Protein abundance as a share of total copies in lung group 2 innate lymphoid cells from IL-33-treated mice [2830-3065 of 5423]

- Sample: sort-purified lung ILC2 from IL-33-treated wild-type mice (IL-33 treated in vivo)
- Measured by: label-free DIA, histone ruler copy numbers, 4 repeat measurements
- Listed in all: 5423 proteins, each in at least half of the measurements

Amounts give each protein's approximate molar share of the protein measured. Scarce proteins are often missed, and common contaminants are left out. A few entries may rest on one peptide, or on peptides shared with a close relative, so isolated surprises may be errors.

Slc4a1ap: 7.8 ppm; Smpdl3a: 7.8 ppm; Eif2b2: 7.8 ppm; Amdhd2: 7.8 ppm; Ciao1: 7.8 ppm; Mvd: 7.8 ppm; Rasgrp2: 7.7 ppm; Mbp: 7.7 ppm; Abr: 7.7 ppm; Nt5e: 7.7 ppm; Selenoi: 7.7 ppm; Uba5: 7.7 ppm; Dcun1d5: 7.7 ppm; Shc1: 7.7 ppm; Sars2: 7.7 ppm; Ppp1r10: 7.7 ppm; Atrx: 7.7 ppm; Chn2: 7.6 ppm; Clpx: 7.6 ppm; Ctdp1: 7.6 ppm; Ppm1a: 7.6 ppm; Gpaa1: 7.6 ppm; Micos10: 7.6 ppm; Fmr1: 7.6 ppm; Ppp2r1b: 7.6 ppm; Nosip: 7.6 ppm; Osbpl8: 7.6 ppm; Ndufa3: 7.6 ppm; Cnih4: 7.6 ppm.
Pts: 7.6 ppm; Fbxo6: 7.6 ppm; Armc8: 7.6 ppm; Mrpl19: 7.5 ppm; Man2b1: 7.5 ppm; Klc4: 7.5 ppm; Tgfb1: 7.5 ppm; Dhx29: 7.5 ppm; Slc16a1: 7.5 ppm; Mov10: 7.4 ppm; Mtmr12: 7.4 ppm; Tbrg4: 7.4 ppm; Tnnc2: 7.4 ppm; Ndufaf7: 7.4 ppm; Flad1: 7.4 ppm; Tmem126a: 7.4 ppm; H2-T23: 7.4 ppm; Txnrd2: 7.4 ppm; Dynlrb1: 7.4 ppm; Ist1: 7.4 ppm; Crip2: 7.4 ppm; Arfgap1: 7.3 ppm; Mzt2: 7.3 ppm; Dcaf7: 7.3 ppm; Kat7: 7.3 ppm; Atg7: 7.3 ppm; Parn: 7.3 ppm; E2f4: 7.3 ppm; Rpp38: 7.3 ppm.
Pam16: 7.3 ppm; Taf9: 7.3 ppm; Ctr9: 7.3 ppm; Kpna6: 7.3 ppm; Ufl1: 7.3 ppm; Zfr: 7.3 ppm; Odr4: 7.3 ppm; Trmt11: 7.2 ppm; Ints7: 7.2 ppm; Ntaq1: 7.2 ppm; Trim5: 7.2 ppm; Slc2a3: 7.2 ppm; Syf2: 7.2 ppm; Nelfe: 7.2 ppm; Fermt1: 7.2 ppm; Lyz1: 7.2 ppm; Brcc3: 7.2 ppm; Asf1a: 7.1 ppm; Lemd2: 7.1 ppm; Polr1d: 7.1 ppm; Rnf2: 7.1 ppm; Mre11: 7.1 ppm; Polr1c: 7.1 ppm; Atg5: 7.1 ppm; Mrps33: 7.1 ppm; Prrc2c: 7.1 ppm; Galnt2: 7.1 ppm; Lamtor1: 7.1 ppm; Ripor2: 7.1 ppm.
Mrps18b: 7.1 ppm; Diablo: 7.1 ppm; Mphosph6: 7.1 ppm; Pum2: 7 ppm; Strip1: 7 ppm; Pop1: 7 ppm; Parp14: 7 ppm; Aatf: 7 ppm; Emp3: 7 ppm; Pip4k2a: 7 ppm; Terf2: 7 ppm; Rnf40: 7 ppm; Rfc1: 7 ppm; Tmem64: 7 ppm; Tor1b: 7 ppm; Tex10: 6.9 ppm; Ppan: 6.9 ppm; Wdfy1: 6.9 ppm; Myd88: 6.9 ppm; Ca5b: 6.9 ppm; Ints9: 6.9 ppm; Dipk1a: 6.9 ppm; Mmut: 6.9 ppm; Bphl: 6.9 ppm; Cdk2ap1: 6.9 ppm; Ddx52: 6.9 ppm; Stx4: 6.9 ppm; Tbp: 6.8 ppm; Tor1a: 6.8 ppm.
Tmem165: 6.8 ppm; Myh14: 6.8 ppm; Itpr1: 6.8 ppm; Mcrip1: 6.8 ppm; Agtrap: 6.8 ppm; Oga: 6.8 ppm; Arhgap9: 6.8 ppm; Retreg3: 6.8 ppm; Wdr55: 6.8 ppm; Lrrc40: 6.7 ppm; Lsm5: 6.7 ppm; Tapbpl: 6.7 ppm; Rufy1: 6.7 ppm; Ccdc6: 6.7 ppm; Emc10: 6.7 ppm; Oxsm: 6.7 ppm; Kbtbd11: 6.7 ppm; Dpp7: 6.7 ppm; Usp25: 6.7 ppm; Rdh14: 6.7 ppm; Itih3: 6.7 ppm; Poldip2: 6.7 ppm; Nln: 6.7 ppm; Clcc1: 6.7 ppm; Mff: 6.7 ppm; Dnaja4: 6.7 ppm; Aacs: 6.7 ppm; Dnmt3a: 6.6 ppm; G6pc3: 6.6 ppm.
Hdac3: 6.6 ppm; Ube2e1: 6.6 ppm; Xpot: 6.6 ppm; Polr2i: 6.6 ppm; Keap1: 6.6 ppm; Ndufaf4: 6.6 ppm; Rars2: 6.6 ppm; Slc1a5: 6.6 ppm; Gins1: 6.6 ppm; Fadd: 6.5 ppm; Unc119: 6.5 ppm; Lnpk: 6.5 ppm; Tsr1: 6.5 ppm; Marchf5: 6.5 ppm; Cnot2: 6.5 ppm; Ddx50: 6.5 ppm; Vps26c: 6.5 ppm; Sumo2: 6.5 ppm; Nemf: 6.4 ppm; Runx3: 6.4 ppm; Commd5: 6.4 ppm; Trmt61a: 6.4 ppm; Bcs1l: 6.4 ppm; Taf6: 6.4 ppm; Ablim1: 6.4 ppm; Aco1: 6.4 ppm; Ncstn: 6.4 ppm; Prrc1: 6.4 ppm; Cdk17: 6.4 ppm.
Nle1: 6.4 ppm; Thg1l: 6.4 ppm; Znf638: 6.4 ppm; Rtf2: 6.4 ppm; Rrp8: 6.4 ppm; Aspscr1: 6.3 ppm; Ctsh: 6.3 ppm; Gbf1: 6.3 ppm; Dhx38: 6.3 ppm; Brd2: 6.3 ppm; Phax: 6.3 ppm; Foxk1: 6.3 ppm; Rrp1: 6.3 ppm; Tmed3: 6.3 ppm; Hs6st1: 6.3 ppm; Utp3: 6.3 ppm; Akr7a2: 6.3 ppm; Ergic3: 6.3 ppm; Prkcd: 6.3 ppm; Mrpl32: 6.3 ppm; Tbc1d10a: 6.3 ppm; Rbm27: 6.3 ppm; H2ax: 6.3 ppm; Pwp2: 6.3 ppm; Dus3l: 6.3 ppm; Alg8: 6.3 ppm; Irf2bp1: 6.2 ppm; Vcpip1: 6.2 ppm; Hpcal1: 6.2 ppm.
Faf1: 6.2 ppm; Akna: 6.2 ppm; Mrpl38: 6.2 ppm; Dnajc5: 6.2 ppm; Wdr74: 6.2 ppm; Erlin1: 6.2 ppm; Mrps10: 6.2 ppm; Gipc1: 6.2 ppm; Trmt2a: 6.2 ppm; Serhl: 6.2 ppm; Sec24b: 6.2 ppm; Itgae: 6.1 ppm; Pfkfb3: 6.1 ppm; Irf2bpl: 6.1 ppm; Kif13b: 6.1 ppm; Tspan13: 6.1 ppm; Ubxn4: 6.1 ppm; Mrps2: 6.1 ppm; Jak3: 6.1 ppm; Wapl: 6.1 ppm; Ints6: 6.1 ppm; Ints11: 6.1 ppm; Gins3: 6.1 ppm; Icos: 6.1 ppm; Cgas: 6.1 ppm; LRWD1: 6 ppm; Mgat1: 6 ppm; Fyn: 6 ppm; Stn1: 6 ppm.
Adnp: 6 ppm; Anapc2: 6 ppm; Timm29: 6 ppm; Pcyox1l: 6 ppm.